ATP6AP2 (ATPase H(+)-transporting accessory protein 2), Drosophila melanogaster [Q9VHG4]

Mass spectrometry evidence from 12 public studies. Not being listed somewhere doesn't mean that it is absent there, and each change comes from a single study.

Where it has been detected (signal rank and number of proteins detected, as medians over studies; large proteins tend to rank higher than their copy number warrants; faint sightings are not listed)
- S2R+ cells | rank 630 of 4200 (1 study)
- prepupa | rank 1500 of 6900 (1 study)
- larva | rank 1300 of 5100 (2 studies, 980 to 1700)
- testis | rank 1600 of 5700 (1 study)
- head | rank 2100 of 5300 (3 studies, 2000 to 2300)
- preblastoderm embryo extract | rank 1400 of 2500 (1 study)

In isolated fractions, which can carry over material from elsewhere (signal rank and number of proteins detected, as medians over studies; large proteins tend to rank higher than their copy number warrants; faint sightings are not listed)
- S2 cells, lipid droplets | rank 360 of 4100 (1 study)
- L2-4 cells, membranes | rank 690 of 3900 (1 study)
- L2-4 cells, soluble nuclear extract | rank 690 of 3800 (1 study)
- L2-4 cells, final pellet | rank 750 of 3300 (1 study)
- L2-4 cells, chromatin | rank 1000 of 3400 (1 study)

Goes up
- dissected guts of adult female Drosophila melanogaster; P. entomophila infection (16 h) vs uninfected: 1.9x (n=5)

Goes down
- whole third instar Drosophila melanogaster larvae; POLγ exonuclease-deficient mtDNA mutator vs tamas wild-type control: 1.6x (n=4)

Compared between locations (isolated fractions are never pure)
- Drosophila melanogaster; jump muscle vs flight muscle: 1.6x higher (n=2)